Daphnia magna APZ42_030472 – RNA helicase

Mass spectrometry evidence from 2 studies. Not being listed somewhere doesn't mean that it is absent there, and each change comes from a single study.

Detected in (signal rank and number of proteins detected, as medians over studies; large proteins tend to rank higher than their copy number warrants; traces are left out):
  gut | no. 530 of 5000 (1 study)
  whole organism | no. 380 of 2300 (1 study)
  whole body | no. 660 of 4400 (1 study)